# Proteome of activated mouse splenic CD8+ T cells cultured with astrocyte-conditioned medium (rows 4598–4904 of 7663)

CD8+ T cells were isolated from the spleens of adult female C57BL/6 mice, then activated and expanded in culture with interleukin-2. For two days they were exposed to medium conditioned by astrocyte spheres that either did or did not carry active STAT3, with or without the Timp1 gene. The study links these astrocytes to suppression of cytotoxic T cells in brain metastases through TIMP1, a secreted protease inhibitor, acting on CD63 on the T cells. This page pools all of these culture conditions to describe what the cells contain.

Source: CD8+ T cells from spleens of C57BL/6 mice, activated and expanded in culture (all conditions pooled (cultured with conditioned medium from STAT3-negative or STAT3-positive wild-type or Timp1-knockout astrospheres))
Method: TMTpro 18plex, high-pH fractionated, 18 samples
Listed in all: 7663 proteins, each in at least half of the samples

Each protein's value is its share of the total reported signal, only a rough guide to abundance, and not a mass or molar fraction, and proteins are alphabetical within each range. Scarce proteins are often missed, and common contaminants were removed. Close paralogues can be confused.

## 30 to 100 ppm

| Gene | Protein name |
| --- | --- |
| Abhd10 | Palmitoyl-protein thioesterase ABHD10, mitochondrial |
| Abraxas1 | BRCA1-A complex subunit Abraxas 1 |
| Acbd5 | Acyl-CoA-binding domain-containing protein 5 |
| Acss2 | Acetyl-coenzyme A synthetase, cytoplasmic |
| Acy1 | Aminoacylase-1 |
| Aebp1 | Adipocyte enhancer-binding protein 1 |
| Agfg2 | Arf-GAP domain and FG repeat-containing protein 2 |
| Agpat2 | 1-acyl-sn-glycerol-3-phosphate acyltransferase beta |
| Ak6 | Adenylate kinase isoenzyme 6 |
| Akap8l | A-kinase anchor protein 8-like |
| Als2 | Alsin |
| Angel2 | Protein angel homolog 2 |
| Ankzf1 | tRNA endonuclease ANKZF1 |
| Anp32b | Acidic leucine-rich nuclear phosphoprotein 32 family member B |
| Aptx | Aprataxin |
| Arhgef40 | Rho guanine nucleotide exchange factor 40 |
| Arih2 | E3 ubiquitin-protein ligase ARIH2 |
| Arl2 | ADP-ribosylation factor-like protein 2 |
| Armc1 | Armadillo repeat-containing protein 1 |
| Armh3 | Armadillo-like helical domain-containing protein 3 |
| Arsa | Arylsulfatase A |
| Aspm | Abnormal spindle-like microcephaly-associated protein homolog |
| Atp2b3 | Calcium-transporting ATPase |
| Atp5f1d | ATP synthase F(1) complex subunit delta, mitochondrial |
| Atp5pf | ATP synthase peripheral stalk subunit F6, mitochondrial |
| Atp6ap2 | Renin receptor |
| Atpaf2 | ATP synthase mitochondrial F1 complex assembly factor 2 |
| Bax | Apoptosis regulator BAX |
| Bcl2 | Apoptosis regulator Bcl-2 |
| Bid | BH3-interacting domain death agonist |
| Bmp2k | BMP-2-inducible protein kinase |
| Braf | Serine/threonine-protein kinase B-raf |
| Bub1 | Mitotic checkpoint serine/threonine-protein kinase BUB1 |
| Bud23 | 18S rRNA (guanine-N(7))-methyltransferase |
| Cab39l | Calcium-binding protein 39-like |
| Cbx1 | Chromobox protein homolog 1 |
| Ccdc134 | Coiled-coil domain-containing protein 134 |
| Ccnd3 | G1/S-specific cyclin-D3 |
| Cd3d | T-cell surface glycoprotein CD3 delta chain |
| Cdc123 | Translation initiation factor eIF2 assembly protein |
| Cdc37l1 | Hsp90 co-chaperone Cdc37-like 1 |
| Cdk10 | Cyclin-dependent kinase 10 |
| Cdk16 | Cyclin-dependent kinase 16 |
| Cep43 | Centrosomal protein 43 |
| Cep85 | Centrosomal protein of 85 kDa |
| Cetn3 | Centrin-3 |
| Chmp6 | Charged multivesicular body protein 6 |
| Chp1 | Calcineurin B homologous protein 1 |
| Clk3 | Dual specificity protein kinase CLK3 |
| Cmip | C-Maf-inducing protein |
| Cmss1 | Protein CMSS1 |
| Cnot8 | CCR4-NOT transcription complex subunit 8 |
| Cog8 | Conserved oligomeric Golgi complex subunit 8 |
| Commd10 | COMM domain-containing protein 10 |
| Commd4 | COMM domain-containing protein 4 |
| Copz2 | Coatomer subunit zeta-2 |
| Cpq | Carboxypeptidase Q |
| Cpsf4 | Cleavage and polyadenylation specificity factor subunit 4 |
| Csprs | Component of Sp100-rs |
| Ctla2a | Protein CTLA-2-alpha |
| Ctu2 | Cytoplasmic tRNA 2-thiolation protein 2 |
| Cwc25 | Pre-mRNA-splicing factor CWC25 homolog |
| Dapk3 | Death-associated protein kinase 3 |
| Dctn6 | Dynactin subunit 6 |
| Ddx55 | ATP-dependent RNA helicase DDX55 |
| Decr2 | Peroxisomal 2,4-dienoyl-CoA reductase [(3E)-enoyl-CoA-producing] |
| Dgat1 | Diacylglycerol O-acyltransferase 1 |
| Dgke | Diacylglycerol kinase epsilon |
| Dhrs11 | Dehydrogenase/reductase SDR family member 11 |
| Dhrs13 | Dehydrogenase/reductase SDR family member 13 |
| Dna2 | DNA replication ATP-dependent helicase/nuclease DNA2 |
| Dnajc16 | DnaJ homolog subfamily C member 16 |
| Dnajc24 | DnaJ homolog subfamily C member 24 |
| Dsn1 | Kinetochore-associated protein DSN1 homolog |
| Dvl3 | Segment polarity protein dishevelled homolog DVL-3 |
| Dym | Dymeclin |
| Eef2k | Eukaryotic elongation factor 2 kinase |
| Eif1ad | Probable RNA-binding protein EIF1AD |
| Eif6 | Eukaryotic translation initiation factor 6 |
| Emc6 | ER membrane protein complex subunit 6 |
| Epha3 | Ephrin type-A receptor 3 |
| Etv6 | Transcription factor ETV6 |
| Ext2 | Exostosin-2 |
| Eya3 | Protein phosphatase EYA3 |
| Fah | Fumarylacetoacetase |
| Fbll1 | RNA 2'-O-methyltransferase FBLL1 |
| Fbxo2 | F-box only protein 2 |
| Fcho2 | F-BAR domain only protein 2 |
| Fgfr1op2 | FGFR1 oncogene partner 2 homolog |
| Fiz1 | Flt3-interacting zinc finger protein 1 |
| Flywch1 | FLYWCH-type zinc finger-containing protein 1 |
| Fosl2 | Fos-related antigen 2 |
| Foxk2 | Forkhead box protein K2 |
| Ftsj1 | tRNA (cytidine(32)/guanosine(34)-2'-O)-methyltransferase |
| Fxn | Frataxin, mitochondrial |
| Gadd45gip1 | Large ribosomal subunit protein mL64 |
| Galc | Galactocerebrosidase |
| Gdap2 | Ganglioside-induced differentiation-associated protein 2 |
| Gipc1 | PDZ domain-containing protein GIPC1 |
| Gm2a | Ganglioside GM2 activator |
| Gnpda2 | Glucosamine-6-phosphate deaminase 2 |
| Golga7 | Golgin subfamily A member 7 |
| Gpatch1 | G patch domain-containing protein 1 |
| Gpt2 | Alanine aminotransferase 2 |
| Gramd1b | Protein Aster-B |
| Grn | Progranulin |
| Gtf3a | Transcription factor IIIA |
| Hdhd3 | Haloacid dehalogenase-like hydrolase domain-containing protein 3 |
| Heatr5a | HEAT repeat-containing protein 5A |
| Hectd4 | HECT domain E3 ubiquitin protein ligase 4 |
| Hint1 | Adenosine 5'-monophosphoramidase HINT1 |
| Hmces | Abasic site processing protein HMCES |
| Hnrnph2 | Heterogeneous nuclear ribonucleoprotein H2 |
| Hpcal1 | Hippocalcin-like protein 1 |
| Hsd17b7 | 3-keto-steroid reductase/17-beta-hydroxysteroid dehydrogenase 7 |
| Hsf1 | Heat shock factor protein 1 |
| Hspa1a/Hspa1b | Heat shock 70 kDa protein 1A |
| Hspg2 | Basement membrane-specific heparan sulfate proteoglycan core protein |
| Ifitm3 | Interferon-induced transmembrane protein 3 |
| Ift140 | Intraflagellar transport protein 140 homolog |
| Ikbip | Inhibitor of nuclear factor kappa-B kinase-interacting protein |
| Ints15 | Integrator complex subunit 15 |
| Ints5 | Integrator complex subunit 5 |
| Ipo13 | Importin-13 |
| Iqsec2 | IQ motif and SEC7 domain-containing protein 2 |
| Irf9 | Interferon regulatory factor 9 |
| Itm2b | Integral membrane protein 2B |
| Kctd5 | BTB/POZ domain-containing protein KCTD5 |
| Klc4 | Kinesin light chain 4 |
| Knl1 | Outer kinetochore KNL1 complex subunit KNL1 |
| L3hypdh | Trans-L-3-hydroxyproline dehydratase |
| Lancl2 | LanC-like protein 2 |
| Ldb1 | LIM domain-binding protein 1 |
| Lmbrd1 | Lysosomal cobalamin transport escort protein LMBD1 |
| Lrrc41 | Leucine-rich repeat-containing protein 41 |
| Lrrfip2 | Leucine-rich repeat flightless-interacting protein 2 |
| Lsm8 | U6 snRNA-associated Sm-like protein LSm8 |
| Macrod1 | ADP-ribose glycohydrolase MACROD1 |
| Mafg | Transcription factor MafG |
| Map3k20 | Mitogen-activated protein kinase kinase kinase 20 |
| Mapk8 | Mitogen-activated protein kinase 8 |
| Maz | Myc-associated zinc finger protein |
| Meaf6 | Chromatin modification-related protein MEAF6 |
| Med18 | Mediator of RNA polymerase II transcription subunit 18 |
| Mettl2 | tRNA N(3)-cytidine methyltransferase METTL2 |
| Mettl26 | Methyltransferase-like 26 |
| Mff | Mitochondrial fission factor |
| Mfsd10 | Major facilitator superfamily domain-containing protein 10 |
| Micos13 | MICOS complex subunit MIC13 |
| Mis12 | Protein MIS12 homolog |
| Mlxip | MLX-interacting protein |
| Mmaa | Methylmalonic aciduria type A homolog, mitochondrial |
| Mob1a/Mob1b | MOB kinase activator 1A |
| Mrm3 | rRNA methyltransferase 3, mitochondrial |
| Mrpl42 | Large ribosomal subunit protein mL42 |
| Mrpl50 | Large ribosomal subunit protein mL50 |
| Mrpl54 | Large ribosomal subunit protein mL54 |
| Mtnd5 | NADH-ubiquinone oxidoreductase chain 5 |
| Mtpn | Myotrophin |
| Mtres1 | Mitochondrial transcription rescue factor 1 |
| Naa30 | N-alpha-acetyltransferase 30 |
| Nab2 | NGFI-A-binding protein 2 |
| Nanp | N-acylneuraminate-9-phosphatase |
| Nbea | Neurobeachin |
| Ndfip1 | NEDD4 family-interacting protein 1 |
| Ndufc2 | NADH dehydrogenase [ubiquinone] 1 subunit C2 |
| Neu1 | Sialidase-1 |
| Nexn | Nexilin |
| Nfatc3 | Nuclear factor of activated T-cells, cytoplasmic 3 |
| Nfia | Nuclear factor 1 A-type |
| Nme4 | Nucleoside diphosphate kinase, mitochondrial |
| Nmes1 | Normal mucosa of esophagus-specific gene 1 protein |
| Nmnat1 | Nicotinamide/nicotinic acid mononucleotide adenylyltransferase 1 |
| Nol12 | Nucleolar protein 12 |
| Nop10 | H/ACA ribonucleoprotein complex subunit 3 |
| Notch1 | Neurogenic locus notch homolog protein 1 |
| Nsmce3 | Non-structural maintenance of chromosomes element 3 homolog |
| Nubp1 | Cytosolic Fe-S cluster assembly factor NUBP1 |
| Nudcd2 | NudC domain-containing protein 2 |
| Nudt13 | NAD(P)H pyrophosphatase NUDT13, mitochondrial |
| Nudt14 | Uridine diphosphate glucose pyrophosphatase NUDT14 |
| Nutf2 | Nuclear transport factor 2 |
| Osbpl3 | Oxysterol-binding protein-related protein 3 |
| Ott | Ott protein |
| Otud6b | Deubiquitinase OTUD6B |
| Oxa1l | Mitochondrial inner membrane protein OXA1L |
| P3h2 | Prolyl 3-hydroxylase 2 |
| Pafah2 | Platelet-activating factor acetylhydrolase 2, cytoplasmic |
| Pam16 | Mitochondrial import inner membrane translocase subunit TIM16 |
| Paxip1 | PAX-interacting protein 1 |
| Pcbp4 | Poly(rC)-binding protein 4 |
| Pdpr | Pyruvate dehydrogenase phosphatase regulatory subunit, mitochondrial |
| Pex13 | Peroxisomal membrane protein PEX13 |
| Pex5 | Peroxisomal targeting signal 1 receptor |
| Pfdn5 | Prefoldin subunit 5 |
| Phf14 | PHD finger protein 14 |
| Phf21a | PHD finger protein 21A |
| Phf8 | Histone lysine demethylase PHF8 |
| Phkb | Phosphorylase b kinase regulatory subunit beta |
| Pick1 | PRKCA-binding protein |
| Pigu | GPI-anchor transamidase component PIGU |
| Pik3c2a | Phosphatidylinositol 4-phosphate 3-kinase C2 domain-containing subunit alpha |
| Plaat3 | Phospholipase A and acyltransferase 3 |
| Plgrkt | Plasminogen receptor (KT) |
| Pmf1 | Polyamine-modulated factor 1 |
| Polk | DNA polymerase kappa |
| Polr2d | DNA-directed RNA polymerase II subunit RPB4 |
| Polr2j | DNA-directed RNA polymerase II subunit RPB11 |
| Polr3c | DNA-directed RNA polymerase III subunit RPC3 |
| Polr3d | DNA-directed RNA polymerase III subunit RPC4 |
| Ppp2r2d | Serine/threonine-protein phosphatase 2A 55 kDa regulatory subunit B delta isoform |
| Praf2 | PRA1 family protein 2 |
| Prr12 | Proline-rich protein 12 |
| Prxl2a | Peroxiredoxin-like 2A |
| Psmb2 | Proteasome subunit beta type-2 |
| Psmb6 | Proteasome subunit beta type-6 |
| Pten | Phosphatidylinositol 3,4,5-trisphosphate 3-phosphatase and dual-specificity protein phosphatase PTEN |
| Ptpn22 | Tyrosine-protein phosphatase non-receptor type 22 |
| Ptpra | Receptor-type tyrosine-protein phosphatase alpha |
| Pus3 | tRNA pseudouridine(38/39) synthase |
| Pus7l | Pseudouridylate synthase PUS7L |
| Pxk | PX domain-containing protein kinase-like protein |
| Q3U6N9 | UPF0488 protein C8orf33 homolog |
| Q3UE31 | Uncharacterized protein KIAA0930 homolog |
| Q5XFZ0 | UPF0711 protein C18orf21 homolog |
| Q8C5K5 | Uncharacterized protein CXorf38 homolog |
| Q8R3Y5 | Uncharacterized protein C19orf47 homolog |
| Qrich1 | Transcriptional regulator QRICH1 |
| Qtrt1 | Queuine tRNA-ribosyltransferase catalytic subunit 1 |
| R3hcc1 | R3H and coiled-coil domain-containing protein 1 |
| Rab43 | Ras-related protein Rab-43 |
| Rab5a | Ras-related protein Rab-5A |
| Rac2 | Ras-related C3 botulinum toxin substrate 2 |
| Ramac | RNA guanine-N7 methyltransferase activating subunit |
| Rapgef4 | Rap guanine nucleotide exchange factor 4 |
| Rasgrp2 | RAS guanyl-releasing protein 2 |
| Reep3 | Receptor expression-enhancing protein 3 |
| Rfk | Riboflavin kinase |
| Rfx1 | MHC class II regulatory factor RFX1 |
| Rhoc | Rho-related GTP-binding protein RhoC |
| Ripk2 | Receptor-interacting serine/threonine-protein kinase 2 |
| Rnf13 | E3 ubiquitin-protein ligase RNF13 |
| Rpp38 | Ribonuclease P protein subunit p38 |
| Rps29 | Small ribosomal subunit protein uS14 |
| Rsrc1 | Serine/Arginine-related protein 53 |
| S100b | Protein S100-B |
| Secisbp2 | Selenocysteine insertion sequence-binding protein 2 |
| Selenos | Selenoprotein S |
| Serpina3f/Serpina3g | Serine protease inhibitor A3F |
| Serpinb9b | R86 |
| Sgf29 | SAGA-associated factor 29 |
| Sh2d2a | SH2 domain-containing protein 2A |
| Sik2 | Serine/threonine-protein kinase SIK2 |
| Sin3b | Paired amphipathic helix protein Sin3b |
| Slc12a9 | Solute carrier family 12 member 9 |
| Slc1a5 | Neutral amino acid transporter B(0) |
| Slc30a5 | Proton-coupled zinc antiporter SLC30A5 |
| Slc30a9 | Proton-coupled zinc antiporter SLC30A9, mitochondrial |
| Slc35b2 | Adenosine 3'-phospho 5'-phosphosulfate transporter 1 |
| Slc38a2 | Sodium-coupled neutral amino acid symporter 2 |
| Slc39a7 | Zinc transporter SLC39A7 |
| Slc7a6 | Y+L amino acid transporter 2 |
| Smg5 | Nonsense-mediated mRNA decay factor SMG5 |
| Smyd3 | Histone-lysine N-methyltransferase SMYD3 |
| Snap23 | Synaptosomal-associated protein 23 |
| Srek1 | Splicing regulatory glutamine/lysine-rich protein 1 |
| St3gal1 | CMP-N-acetylneuraminate-beta-galactosamide-alpha-2,3-sialyltransferase 1 |
| St7/St7l | Suppressor of tumorigenicity 7 protein |
| Stard4 | StAR-related lipid transfer protein 4 |
| Tab2 | TGF-beta-activated kinase 1 and MAP3K7-binding protein 2 |
| Taf5l | TAF5-like RNA polymerase II p300/CBP-associated factor-associated factor 65 kDa subunit 5L |
| Taok2 | Serine/threonine-protein kinase TAO2 |
| Tatdn2 | TatD DNase domain containing 2 |
| Tbrg1 | Transforming growth factor beta regulator 1 |
| Tfeb | Transcription factor EB |
| Tfg | TFG protein |
| Tia1 | Cytotoxic granule associated RNA binding protein TIA1 |
| Timm17b | Mitochondrial import inner membrane translocase subunit Tim17-B |
| Timmdc1 | Complex I assembly factor TIMMDC1, mitochondrial |
| Tmem19 | Transmembrane protein 19 |
| Tmem9b | Transmembrane protein 9B |
| Tnpo2 | Transportin-2 |
| Tnrc6a | Trinucleotide repeat-containing gene 6A protein |
| Trappc2l | Trafficking protein particle complex subunit 2-like protein |
| Trim27 | Zinc finger protein RFP |
| Tspyl1 | Testis-specific Y-encoded-like protein 1 |
| Ttc17 | Tetratricopeptide repeat protein 17 |
| Tut1 | Speckle targeted PIP5K1A-regulated poly(A) polymerase |
| Txnl4a | Thioredoxin-like protein 4A |
| Ube2g2 | Ubiquitin-conjugating enzyme E2 G2 |
| Ube2v2 | Ubiquitin-conjugating enzyme E2 variant 2 |
| Ubl4a | Ubiquitin-like protein 4A |
| Usp40 | Ubiquitin carboxyl-terminal hydrolase 40 |
| Uxs1 | UDP-glucuronic acid decarboxylase 1 |
| Vrk3 | Serine/threonine-protein kinase VRK3 |
| Vsir | V-type immunoglobulin domain-containing suppressor of T-cell activation |
| Vti1a | Vesicle transport through interaction with t-SNAREs homolog 1A |
| Wars2 | Tryptophan--tRNA ligase, mitochondrial |
| Washc3 | WASH complex subunit 3 |
| Wdr81 | WD repeat-containing protein 81 |
| Wwp2 | NEDD4-like E3 ubiquitin-protein ligase WWP2 |
| Xpc | DNA repair protein complementing XP-C cells homolog |
| Xrcc4 | DNA repair protein XRCC4 |
| Zbtb8os | Protein archease |
| Zfyve1 | Zinc finger FYVE domain-containing protein 1 |
| Zmat2 | Zinc finger matrin-type protein 2 |
| Znf346 | Zinc finger protein 346 |